## Hsd17b8 (Estradiol 17-beta-dehydrogenase 8), Mesocricetus auratus [A0A1U7RE95]

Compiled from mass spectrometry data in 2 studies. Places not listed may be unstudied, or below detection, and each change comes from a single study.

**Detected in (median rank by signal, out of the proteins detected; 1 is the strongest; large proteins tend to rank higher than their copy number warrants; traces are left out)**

* inferior colliculus; no. 1500 of 5000 (1 study)
* BHK-21 cells; no. 4200 of 7000 (1 study)

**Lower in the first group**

* hamster BHK-21 fibroblast cells; 4 °C cold exposure vs 37 °C: 1.5-fold (n=4)